Zc3hc1 (Zinc finger C3HC-type protein 1), Mus musculus

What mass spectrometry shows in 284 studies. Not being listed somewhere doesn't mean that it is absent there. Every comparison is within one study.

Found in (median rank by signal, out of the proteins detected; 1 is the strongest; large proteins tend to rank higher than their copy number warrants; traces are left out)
- pluripotent stem cells: #1300 of 7000 (1 study)
- KP-1 cells: #1100 of 3600 (1 study)
- naive CD4+ T cells: #1300 of 4500 (1 study)
- induced regulatory T cells: #1200 of 3800 (1 study)
- orthotopic ovarian tumor: #610 of 930 (1 study)
- preCFU-E bone marrow progenitors: #1400 of 4400 (1 study)
- KPK cells: #1300 of 3700 (1 study)
- activated T cells: #1000 of 2300 (1 study)
- pancreatic cancer cells: #1800 of 7100 (1 study)
- preMegE bone marrow progenitors: #1400 of 4200 (1 study)
- ML-1 cells: #1800 of 7000 (1 study)
- pancreatic cancer organoids: #1600 of 5100 (1 study)
- hepatoma cells: #2200 of 8600 (1 study)
- natural killer cells: #1800 of 4600 (1 study)
- somites: #2200 of 7500 (1 study)
- embryonic stem cells: #1800 of 5000 (23 studies, middle half 1500 to 2200)
- B cells: #2200 of 6800 (2 studies, 1900 to 2400)
- CGR8 cells: #2000 of 6000 (1 study)
- cortical GFP-negative cells: #1800 of 4700 (1 study)
- anterior presomitic mesoderm: #2300 of 7500 (1 study)
- spermatocytes: #2200 of 7000 (1 study)
- immortalized macrophages: #1200 of 1900 (1 study)
- posterior presomitic mesoderm: #2300 of 7400 (1 study)
- naive CD8+ T cells: #1900 of 4700 (2 studies, 1800 to 1900)
- CD8+ T cells: #2300 of 6700 (12 studies, middle half 2100 to 2800)
- retinal progenitor cells: #1900 of 4700 (1 study)
- Th2 cells: #2400 of 7200 (2 studies, 2200 to 2500)
- blood progenitor cells: #2600 of 8300 (1 study)
- embryo head: #2500 of 7400 (1 study)
- leukemia stem cells: #2200 of 6100 (2 studies, 2100 to 2400)
- J774A.1 cells: #2200 of 5900 (1 study)
- primary neurons: #2800 of 9200 (1 study)
- mIMCD-3 cells: #2100 of 5100 (2 studies, 1800 to 2300)
- gonadal white adipocytes: #2600 of 7600 (1 study)
- T cells: #2500 of 6800 (2 studies, 2200 to 2800)
- spermatogonia: #2400 of 5900 (2 studies)
- BMA3.1A7 cells: #2300 of 5500 (1 study)
- MutuDC cells: #2500 of 6400 (1 study)
- head: #2400 of 5800 (1 study)
- immortalized bone marrow-derived macrophages: #2100 of 4400 (5 studies, 1800 to 3100)
- gastruloids: #2300 of 5000 (1 study)
- CD4+ T cells: #2700 of 7100 (7 studies, 1700 to 3000)
- activated B cells: #2800 of 7800 (2 studies, 2400 to 3200)
- spleen B cells: #2500 of 5900 (2 studies, 2300 to 2700)
- nucleus pulposus: #2100 of 4300 (1 study)
- muscle stem cells: #2500 of 5900 (2 studies, 2200 to 2800)
- neocortex: #2400 of 5100 (1 study)
- spinal cord macrophages: #3000 of 8400 (1 study)
- Neuro-2a cells: #2800 of 6900 (3 studies, 2300 to 4200)
- lymph node T cells: #2800 of 7000 (1 study)
- LLC cells: #2500 of 5500 (1 study)
- AML cells: #2500 of 5600 (1 study)
- cytotoxic T cells: #2800 of 6600 (5 studies, 2500 to 3100)
- embryo: #2600 of 5700 (1 study)
- muscle satellite cells: #1800 of 2700 (1 study)
- RAW264.7 cells: #2600 of 5700 (2 studies, 2500 to 2800)
- round spermatids: #2700 of 6100 (2 studies, 2700 to 2800)
- bone marrow pro/pre-B cells: #2300 of 4200 (1 study)
- B16-F10 cells: #3000 of 7400 (1 study)
- CLU177 cells: #2300 of 4100 (1 study)
- thymus: #3200 of 7800 (3 studies, 2400 to 3500)
- cortical neurons: #2700 of 5800 (2 studies, 1700 to 3700)
- spleen: #3200 of 7800 (6 studies, 2400 to 5800)
- embryonic fibroblasts: #2900 of 6400 (15 studies, middle half 2400 to 3400)
- intestinal epithelial cells: #3100 of 7300 (1 study)
- MH22a cells: #3000 of 6300 (1 study)
- activated CD4+ T cells: #2600 of 4600 (2 studies, 2200 to 2900)
- Th17 cells: #2100 of 3100 (1 study)
- Ba/F3 cells: #2800 of 5300 (2 studies, 2700 to 2800)
- activated splenocytes: #2700 of 5000 (1 study)
- olfactory bulb: #2300 of 3600 (1 study)
- morula: #2500 of 4300 (2 studies, 1900 to 3200)
- ovary: #3200 of 6900 (2 studies, 3100 to 3300)
- microglia: #3200 of 6700 (6 studies, 2300 to 4300)
- IMG microglial cells: #3500 of 7700 (2 studies, 3100 to 3800)
- forebrain excitatory neurons: #2700 of 4700 (1 study)
- spleen T cells: #2300 of 3300 (1 study)
- marginal zone B cells: #2800 of 4900 (1 study)
- γδT17 cells: #3100 of 6100 (1 study)
- splenic marginal zone B cells: #2800 of 4900 (1 study)
- pancreatic epithelial cells: #2900 of 5400 (1 study)
- kidney medullary cells: #2600 of 4200 (1 study)
- bEnd.3 cells: #2900 of 5300 (2 studies, 2600 to 3200)
- hematopoietic progenitor cells: #3300 of 6600 (1 study)
- colon epithelial cells: #3300 of 6800 (3 studies, 2800 to 3800)
- embryonic cerebral cortex: #3200 of 6200 (2 studies, 3000 to 3300)
- lung fibroblasts: #3400 of 7100 (1 study)
- tendon: #2500 of 3600 (1 study)
- Pfa1 cells: #2600 of 4100 (1 study)
- inhibitory forebrain neurons: #2600 of 3800 (1 study)
- fibroblasts: #3300 of 6400 (2 studies, 2300 to 4400)
- proximal colon: #3200 of 5900 (1 study)
- testis: #3600 of 7200 (5 studies, 2300 to 3900)
- BV-2 cells: #3300 of 6200 (3 studies, 2900 to 3500)
- GT1-7 cells: #2700 of 4200 (1 study)
- LM3 cells: #3200 of 5800 (1 study)
- Hepa 1-6 cells: #3800 of 7800 (1 study)
- distal colon: #3300 of 6000 (1 study)
- NIH-3T3 cells: #3500 of 6800 (3 studies, 2200 to 3700)
- small cell lung cancer cells: #3300 of 5700 (1 study)
- MEF cells: #3100 of 5100 (1 study)
- skin fibroblasts: #3200 of 5400 (1 study)
- spinal cord stem cell cultures: #3100 of 4900 (1 study)
- blastocyst: #3100 of 5100 (2 studies, 2900 to 3400)
- ileum: #3500 of 6100 (1 study)
- E0771 cells: #3500 of 6000 (1 study)
- lung adenocarcinoma cells: #3400 of 5500 (1 study)
- AML12 cells: #3500 of 5800 (2 studies, 2300 to 4600)
- astrocytes: #3800 of 6800 (2 studies, 3500 to 4200)
- mast cells: #3800 of 6600 (1 study)
- blood myeloid cells: #3600 of 6000 (1 study)
- B16 cells: #3500 of 5600 (1 study)
- bone marrow-derived macrophages: #3800 of 6300 (5 studies, 3100 to 4700)
- retina: #3700 of 6100 (5 studies, 2400 to 4400)
- liver: #3800 of 6500 (15 studies, middle half 3600 to 4500)
- N9 microglia: #3800 of 6300 (1 study)
- peritoneal macrophages: #3900 of 6800 (1 study)
- NSC-34 cells: #3800 of 6300 (1 study)
- cardiac outflow tract: #3800 of 6200 (1 study)
- colon: #4800 of 9400 (2 studies, 4100 to 5400)
- femur: #3900 of 6200 (1 study)
- primary myoblasts: #3800 of 6000 (1 study)
- heart left ventricle: #3500 of 5100 (1 study)
- neural retina: #3900 of 6200 (2 studies, 3600 to 4200)
- hepatocytes: #4200 of 7100 (2 studies, 3600 to 4800)
- bone marrow inflammatory monocytes: #4100 of 6700 (1 study)
- cortex: #4100 of 6700 (1 study)
- epididymal white adipose tissue: #4100 of 6700 (2 studies, 4100 to 4200)
- cancer-associated fibroblasts: #3700 of 5500 (1 study)
- podocytes: #4300 of 7400 (1 study)
- kidney glomerulus: #4700 of 8800 (1 study)
- pancreatic islets: #4700 of 8500 (2 studies, 4400 to 5000)
- tenocytes: #4000 of 6200 (1 study)
- paw skin: #4300 of 6900 (2 studies, 4100 to 4400)
- spinal cord neural stem cells: #3800 of 5400 (1 study)
- C2C12 cells: #4000 of 6100 (2 studies, 3100 to 4900)
- kidney: #4500 of 7700 (6 studies, 3800 to 6100)
- forearm bone: #4100 of 6400 (1 study)
- hypothalamus: #4300 of 6700 (2 studies, 4200 to 4500)
- lung: #4800 of 8200 (6 studies, 3400 to 5800)
- cortical astrocytes: #4300 of 6500 (1 study)
- striatum: #5000 of 8800 (1 study)
- intestine: #4700 of 7800 (2 studies, 4500 to 4900)
- brain: #4700 of 7800 (5 studies, 4300 to 6100)
- cerebral cortex: #4300 of 6500 (4 studies, 3100 to 4700)
- visceral adipose tissue: #5000 of 8700 (1 study)
- MIN6 cells: #5000 of 8300 (1 study)
- cultured microglia: #4600 of 7000 (1 study)
- subcutaneous adipose tissue: #5200 of 8700 (1 study)
- glomerulus: #4700 of 7200 (2 studies, 4300 to 5200)
- brown adipose tissue: #5100 of 7900 (1 study)
- thalamus: #5500 of 8800 (1 study)
- hippocampus: #5000 of 7300 (5 studies, 2600 to 5400)
- glomeruli: #5900 of 9700 (1 study)
- thoracic aorta: #5400 of 7900 (1 study)

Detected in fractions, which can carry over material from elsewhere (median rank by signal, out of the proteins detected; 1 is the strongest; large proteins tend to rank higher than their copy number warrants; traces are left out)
- embryonic stem cells, chromatin: #400 of 3200 (3 studies, 380 to 680)
- pluripotent stem cells, chromatin: #600 of 5600 (1 study)
- early differentiated embryonic stem cells, chromatin: #650 of 4200 (1 study)
- liver, nucleus: #660 of 2800 (1 study)
- epiblast stem cells, chromatin: #820 of 4000 (1 study)
- embryonic stem cells, nuclear extract: #960 of 3800 (1 study)
- embryonic stem cells, nucleus: #1100 of 4200 (3 studies, 580 to 1700)
- bone marrow, membranes: #1600 of 8500 (1 study)
- mesothelial cells, membranes: #1400 of 6000 (1 study)
- C2C12 cells, nucleus: #1500 of 5800 (1 study)
- small intestinal epithelial cells, membranes: #1900 of 6400 (1 study)

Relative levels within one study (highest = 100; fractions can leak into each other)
- microglia 100, BV-2 cells 53, cultured microglia 13

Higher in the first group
- primary B cells from mouse lymph nodes | activated vs naive | 1.5-fold (n=3)
- CD19+ B cells sorted from lymph nodes of adult C57BL/6 mice | LPS and IL-4 (24 h) vs naive | 1.7-fold (n=3)
- B cells purified from lymph nodes of adult C57BL/6 mice | anti-IgM + anti-CD40 (40 h) vs naive | 1.5-fold (n=3)
- subcellular fractions of mouse Ba/F3 cells expressing FLT3-ITD in the juxtamembrane domain | midostaurin (100 nM, 24 h) vs untreated | 1.6-fold (n=3)
- blastocysts from C57BL/6J female x PWK/PhJ male mice, cultured in vitro from 8-cell embryos vs full-grown oocytes of C57BL/6J female mice | blastocyst vs full-grown oocyte | quantified only in Blastocyst (n=2)
- mouse embryonic fibroblasts and early iPSC colonies during reprogramming with Yamanaka factors | CYLD-deficient vs wild-type, day 4 of reprogramming | 1.5-fold (n=3)
- mouse oocytes and preimplantation embryos | late 2-cell embryo vs late 1-cell embryo | quantified only in late 2-cell (n=3)
- allograft tumors of mouse melanoma cells grown in C57BL/6 mice | Ndufs4 knockout vs non-targeting control | 1.5-fold (n=4)

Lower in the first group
- C2C12 mouse myoblast cells | Zbed6 knockout vs wild type | 1.9-fold
- neutrophils differentiated from mouse Hoxb8 cells for 4 days vs mouse Hoxb8 cell-derived progenitors, before differentiation | day 4 neutrophils vs day 0 progenitors, control cells | 1.9-fold (n=3)
- RNA-crosslinked protein interface fraction (OOPS) of mouse iKras pancreatic ductal adenocarcinoma cells | Kras G12D induction (doxycycline 24 h) vs uninduced | 2-fold (n=6)
- organic phase (non-RNA-bound) protein fraction (OOPS) of mouse iKras pancreatic ductal adenocarcinoma cells | Kras G12D induction (doxycycline 24 h) vs uninduced | 1.5-fold (n=8)
- kidney of C57BL/6J mice | 4 weeks vs 1 week of age | 1.9-fold (n=10)
- cultured primary mouse mast cells | IgE and IL-4 vs untreated | 1.6-fold (n=4)
- oocytes isolated from mouse ovaries | postnatal day 5 vs day 2 | 2-fold (n=6)

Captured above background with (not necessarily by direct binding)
- streptavidin pull-downs of EdU-labelled DNA-bound proteins from murine polyomavirus-infected C57 mouse embryonic fibroblasts | EdU pulse-chase (2 h) vs DMSO control with 2 h chase | 3.6-fold (n=5)
- ChIP pull-downs of crosslinked chromatin from mouse R1E embryonic stem cells | TRF2 ChIP vs IgG ChIP | 6.5-fold (n=4)
- immunoprecipitates from wild-type E16.5 foetal testes of mice | anti-TPR IP vs control rabbit serum IP | quantified only in TPR IP (n=3)
- benzonase-treated chromatin immunoprecipitates from formaldehyde-crosslinked liver of C57BL/6N mice | PROX1 pull-down vs IgG control, with benzonase | 2.3-fold (n=4)

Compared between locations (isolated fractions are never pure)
- Mus musculus | GFP-positive interneurons vs GFP-negative cells, both sham | 1.9-fold higher (n=6)
- Mus musculus liver | pericentric heterochromatin vs whole nuclei, liver | 21-fold lower (n=3)
- Mus musculus nuclear extract | lung vs liver, ZT7 | 2.5-fold lower (n=3)

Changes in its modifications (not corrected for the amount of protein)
- S24 phosphorylation (Q80YV2): mouse embryonic stem cells (E14TG2a) differentiated towards epiblast-like cells | 72 h of epiblast-like cell induction vs untreated | 3.7-fold higher (n=4)
- S328 phosphorylation (Q80YV2): mouse 3T3-L1 adipocytes differentiated in culture | antimycin A vs untreated, both insulin-stimulated | 1.8-fold lower (n=4)
- S328 phosphorylation (Q80YV2): mouse embryonic stem cells grown in SILAC medium | cisplatin (5 µM, 4 h) vs untreated | 2.9-fold higher (n=6)
- S328 phosphorylation (Q80YV2): mouse embryonic stem cells grown in SILAC medium | etoposide (0.5 µM, 4 h) vs untreated | 7.4-fold higher (n=2)
- S328 phosphorylation (Q80YV2): quiescent primary lung fibroblasts from mice, grown to confluence in culture | 32 °C vs 37 °C, both in 350 mOsm/l medium | 1.4-fold lower (n=2)
- S334 phosphorylation (Q80YV2): mouse Ba/F3 pro-B cells expressing JAK2 V617F | MEK inhibitor vs DMSO | 11-fold higher (n=4)
- S334 phosphorylation (Q80YV2): Erk1-knockout, Erk2-null mouse embryonic stem cells expressing analogue-sensitive Erk2 Q103A and inducible cRAF-ErT2 | 4OHT induction of cRAF-ErT2 (2 h) vs non-induced, both with DMSO | 1.5-fold lower (n=3)
- S337 phosphorylation (Q80YV2): mouse Ba/F3 pro-B cells expressing JAK2 V617F | Ybx1 shRNA knockdown vs non-targeting shRNA | 1.5-fold higher (n=4)
- S337 phosphorylation (Q80YV2): mouse Ba/F3 cells expressing FLT3-ITD with the insertion in the juxtamembrane domain | quizartinib (24 h) vs untreated | 3-fold lower (n=4)
- S337 phosphorylation (Q80YV2): ULK1/ULK2 double knockout mouse embryonic fibroblasts | HBSS starvation (1 h) vs fed DMEM, in ULK1-re-expressing cells | 1.8-fold higher (n=5)
- S340 phosphorylation (Q80YV2): mouse Ba/F3 pro-B cells expressing JAK2 | JAK2 V617F vs wild-type JAK2, both untreated | 1.9-fold higher (n=4)
- S343 phosphorylation (Q80YV2): mouse 3T3-L1 adipocytes differentiated in culture | insulin (100 nM, 10 min) vs no insulin, in control cells | 2.1-fold higher (n=6)
- S343 phosphorylation (Q80YV2): mouse 3T3-L1 adipocytes differentiated in culture | insulin (100 nM, 10 min) vs no insulin, in dexamethasone-treated cells | 2.1-fold higher (n=4)
- S343 phosphorylation (Q80YV2): mouse 3T3-L1 adipocytes differentiated in culture | insulin (100 nM, 10 min) vs no insulin, in MPQ-treated cells | 2.1-fold higher (n=4)
- S343 phosphorylation (Q80YV2): mouse 3T3-L1 adipocytes differentiated in culture | insulin (100 nM, 10 min) vs no insulin, in antimycin A-treated cells | 1.5-fold higher (n=4); this study has 2 more such comparisons
- S343 phosphorylation (Q80YV2): mouse Ba/F3 pro-B cells expressing JAK2 | ruxolitinib and EPO vs EPO alone, wild-type JAK2 | 2.2-fold lower (n=4)
- S353 phosphorylation (Q80YV2): mouse Ba/F3 pro-B cells expressing JAK2 | EPO vs untreated, wild-type JAK2 | 6.3-fold higher (n=4)
- S353 phosphorylation (Q80YV2): mouse Ba/F3 pro-B cells expressing JAK2 | ruxolitinib and EPO vs EPO alone, wild-type JAK2 | 5.3-fold lower (n=4)
- S353 phosphorylation (Q80YV2): mouse embryonic stem cells grown in SILAC medium | etoposide (0.5 µM, 4 h) vs untreated | 2.4-fold higher (n=2)
- S353 phosphorylation (Q80YV2): mouse NIH3T3 cell clones stably expressing human Erk1 | day 3 vs day 1 after plating, Erk1 R84H | 1.9-fold higher (n=3)
- S353 and/or S356 phosphorylation (Q80YV2): mouse mammary tumour cells with a conditional p38a (Mapk14) allele, SILAC-labelled cultures, phosphopeptide-enriched | p38a deletion (4-hydroxytamoxifen) vs ethanol vehicle | 2-fold lower (n=7)
- S356 phosphorylation (Q80YV2): mouse Ba/F3 pro-B cells expressing JAK2 | JAK2 V617F vs wild-type JAK2, both untreated | quantified only in WT untreated (n=4)
- S358 phosphorylation (Q80YV2): ULK1/ULK2 double knockout mouse embryonic fibroblasts | HBSS starvation (1 h) vs fed DMEM, in ULK1-re-expressing cells | 2-fold higher (n=5)
- S358 phosphorylation (Q80YV2): mouse NIH3T3 cell clones stably expressing human Erk1 | BVD-523 vs no inhibitor, Erk1 R84S, day 3 | 2.3-fold higher (n=3)
- S364 phosphorylation (UID33378): mouse IB10 embryonic stem cells | 0.1 Gy X-rays vs unirradiated, 24 h after irradiation | 1.6-fold higher (n=6)
- S369 phosphorylation (Q80YV2): mouse Ba/F3 pro-B cells expressing JAK2 | JAK2 V617F vs wild-type JAK2, both untreated | quantified only in V617F untreated (n=4)
- S369 phosphorylation (Q80YV2): mouse Ba/F3 pro-B cells expressing JAK2 | EPO vs untreated, wild-type JAK2 | quantified only in WT EPO (n=4)
- S369 phosphorylation (Q80YV2): mouse Ba/F3 pro-B cells expressing JAK2 | ruxolitinib and EPO vs EPO alone, wild-type JAK2 | 6-fold lower (n=4)
- S369 phosphorylation (Q80YV2): mouse NIH3T3 cell clones stably expressing human Erk1 | day 3 vs day 1 after plating, Erk1 R84H | 2.2-fold lower (n=3)
- S393 phosphorylation (Q80YV2): 3T3-L1 adipocytes differentiated in culture from fibroblasts | insulin stimulation vs no insulin, both untreated | 2.2-fold higher (n=4)
- S393 phosphorylation (Q80YV2): mouse Ba/F3 pro-B cells expressing JAK2 | ruxolitinib and EPO vs EPO alone, wild-type JAK2 | 5.9-fold higher (n=4)
- S394 phosphorylation (Q80YV2): 3T3-L1 adipocytes differentiated in culture from fibroblasts | insulin stimulation vs no insulin, both untreated | 2.3-fold higher (n=4)
- S394 phosphorylation (Q80YV2): mouse 3T3-L1 adipocytes differentiated in culture | insulin (100 nM, 10 min) vs no insulin, in control cells | 2.4-fold higher (n=6)
- S394 phosphorylation (Q80YV2): mouse 3T3-L1 adipocytes differentiated in culture | insulin (100 nM, 10 min) vs no insulin, in dexamethasone-treated cells | 2.1-fold higher (n=4)
- S394 phosphorylation (Q80YV2): mouse 3T3-L1 adipocytes differentiated in culture | insulin (100 nM, 10 min) vs no insulin, in MPQ-treated cells | 2.4-fold higher (n=4)
- S394 phosphorylation (Q80YV2): mouse 3T3-L1 adipocytes differentiated in culture | insulin (100 nM, 10 min) vs no insulin, in antimycin A-treated cells | 1.8-fold higher (n=4); this study has 2 more such comparisons
- S394 phosphorylation (Q80YV2): mouse Ba/F3 pro-B cells expressing JAK2 | EPO vs untreated, wild-type JAK2 | 2.1-fold higher (n=4)
- S394 phosphorylation (Q80YV2): mouse Ba/F3 pro-B cells expressing JAK2 | ruxolitinib and EPO vs EPO alone, wild-type JAK2 | 1.9-fold lower (n=4)
- S406 phosphorylation (Q80YV2): mouse 3T3-L1 adipocytes differentiated in culture | LY2090314 (100 nM, 20 min) vs DMSO | 2-fold higher (n=4)
- S406 phosphorylation (Q80YV2): mouse 3T3-L1 adipocytes differentiated in culture | insulin (100 nM, 10 min) vs no insulin, in control cells | 6.1-fold higher (n=6)
- S406 phosphorylation (Q80YV2): mouse 3T3-L1 adipocytes differentiated in culture | insulin (100 nM, 10 min) vs no insulin, in chronic insulin-treated cells | 4.4-fold higher (n=4)
- S406 phosphorylation (Q80YV2): mouse 3T3-L1 adipocytes differentiated in culture | insulin (100 nM, 10 min) vs no insulin, in dexamethasone-treated cells | 4.3-fold higher (n=4); this study has 4 more such comparisons
- S406 phosphorylation (Q80YV2): mouse Ba/F3 pro-B cells expressing JAK2 | EPO vs untreated, wild-type JAK2 | 1.6-fold higher (n=4)
- S406 phosphorylation (Q80YV2): mouse Ba/F3 pro-B cells expressing JAK2 | ruxolitinib and EPO vs EPO alone, wild-type JAK2 | 3.3-fold lower (n=4)
- S406 phosphorylation (Q80YV2): mouse Ba/F3 cells expressing FLT3-ITD with the insertion in the juxtamembrane domain | quizartinib (1.5 h) vs untreated | 2.6-fold lower (n=4)
- S406 phosphorylation (Q80YV2): mouse Ba/F3 cells expressing FLT3-ITD with the insertion in the juxtamembrane domain | quizartinib (24 h) vs untreated | 2.4-fold lower (n=4)
- S406 phosphorylation (Q80YV2): ULK1/ULK2 double knockout mouse embryonic fibroblasts | HBSS starvation (1 h) vs fed DMEM, in ULK1-re-expressing cells | 5.4-fold lower (n=5)
- S406 phosphorylation (Q80YV2): mouse NIH3T3 cell clones stably expressing human Erk1 | day 3 vs day 1 after plating, Erk1 R84H | 2-fold lower (n=3)
- S408 phosphorylation (Q80YV2): mouse 3T3-L1 adipocytes differentiated in culture | insulin (100 nM, 10 min) vs no insulin, in control cells | 5.2-fold higher (n=6)
- S408 phosphorylation (Q80YV2): mouse 3T3-L1 adipocytes differentiated in culture | chronic insulin vs untreated, both insulin-stimulated | 2.8-fold lower (n=4)
- S408 phosphorylation (Q80YV2): mouse 3T3-L1 adipocytes differentiated in culture | TNF vs untreated, both insulin-stimulated | 3.8-fold lower (n=4)
- S408 phosphorylation (Q80YV2): mouse Ba/F3 pro-B cells expressing JAK2 | ruxolitinib and EPO vs EPO alone, wild-type JAK2 | 4.5-fold higher (n=4)
- S409 phosphorylation (Q80YV2): 3T3-L1 adipocytes differentiated in culture from fibroblasts | insulin stimulation vs no insulin, both untreated | 3-fold higher (n=4)
- S409 phosphorylation (Q80YV2): mouse 3T3-L1 adipocytes differentiated in culture | dexamethasone vs untreated, both unstimulated | 2.6-fold higher (n=4)
- S409 phosphorylation (Q80YV2): mouse Ba/F3 pro-B cells expressing JAK2 | ruxolitinib and EPO vs EPO alone, wild-type JAK2 | 4.7-fold lower (n=4)
- S409 phosphorylation (Q80YV2): mouse Ba/F3 cells expressing FLT3-ITD with the insertion in the juxtamembrane domain | quizartinib (24 h) vs untreated | 3.9-fold lower (n=4)
- S409 phosphorylation (Q80YV2): hippocampus of adult male C57BL/6N mice | pilocarpine-induced status epilepticus vs mock treatment, both 4 h after, diazepam given to both | 1.7-fold lower (n=4)
- S409 phosphorylation (Q80YV2): hippocampus of adult male C57BL/6N mice | pilocarpine-induced status epilepticus vs mock treatment, both 24 h after, diazepam given to both | 1.5-fold lower (n=4)
- S410 phosphorylation (Q80YV2): mouse Ba/F3 pro-B cells expressing JAK2 | EPO vs untreated, wild-type JAK2 | 3.5-fold lower (n=4)
- S410 phosphorylation (Q80YV2): mouse Ba/F3 pro-B cells expressing JAK2 | ruxolitinib and EPO vs EPO alone, wild-type JAK2 | 4.3-fold higher (n=4)
- S410 phosphorylation (Q80YV2): ULK1/ULK2 double knockout mouse embryonic fibroblasts | HBSS starvation (1 h) vs fed DMEM, in ULK1-re-expressing cells | 2.3-fold higher (n=5)
- S413 phosphorylation (Q80YV2): mouse 3T3-L1 adipocytes differentiated in culture | insulin (100 nM, 10 min) vs no insulin, in MPQ-treated cells | 14-fold lower (n=4)
- S413 phosphorylation (Q80YV2): mouse 3T3-L1 adipocytes differentiated in culture | insulin (100 nM, 10 min) vs no insulin, in antimycin A-treated cells | 2.5-fold lower (n=4)
- S62 phosphorylation (Q80YV2): quiescent primary lung fibroblasts from mice, grown to confluence in culture | 32 °C vs 37 °C, both in 350 mOsm/l medium | 1.3-fold higher (n=2)
- S68 phosphorylation (Q80YV2): mouse embryonic stem cells (E14TG2a) differentiated towards epiblast-like cells | 30 min of epiblast-like cell induction vs untreated | 2.9-fold higher (n=4)
- S68 phosphorylation (Q80YV2): mouse embryonic stem cells (E14TG2a) differentiated towards epiblast-like cells | 1 h of epiblast-like cell induction vs untreated | 3.9-fold higher (n=4)
- S68 phosphorylation (Q80YV2): mouse embryonic stem cells (E14TG2a) differentiated towards epiblast-like cells | 6 h of epiblast-like cell induction vs untreated | 2.7-fold higher (n=4)
- S68 phosphorylation (Q80YV2): Erk1-knockout, Erk2-null mouse embryonic stem cells expressing analogue-sensitive Erk2 Q103A and inducible cRAF-ErT2 | 4OHT induction of cRAF-ErT2 (2 h) vs non-induced, both with DMSO | 2-fold higher (n=3)
- S68 phosphorylation (Q80YV2): Erk1-knockout, Erk2-null mouse embryonic stem cells expressing analogue-sensitive Erk2 Q103A and inducible cRAF-ErT2 | 1-NM-PP1 vs DMSO pretreatment, both with 4OHT induction | 1.9-fold lower (n=3)
- S68 phosphorylation (Q80YV2): hippocampus of adult male C57BL/6N mice | pilocarpine-induced status epilepticus vs mock treatment, both 4 h after, diazepam given to both | 1.7-fold higher (n=4)
- T332 phosphorylation (Q80YV2): ULK1/ULK2 double knockout mouse embryonic fibroblasts | HBSS starvation (1 h) vs fed DMEM, in ULK1-re-expressing cells | 1.9-fold higher (n=5)
- T351 phosphorylation (Q80YV2): Erk1-knockout, Erk2-null mouse embryonic stem cells expressing analogue-sensitive Erk2 Q103A and inducible cRAF-ErT2 | 4OHT induction of cRAF-ErT2 (2 h) vs non-induced, both with DMSO | 2.1-fold higher (n=3)
- T351 phosphorylation (Q80YV2): Erk1-knockout, Erk2-null mouse embryonic stem cells expressing analogue-sensitive Erk2 Q103A and inducible cRAF-ErT2 | 1-NM-PP1 vs DMSO pretreatment, both with 4OHT induction | 2.1-fold lower (n=3)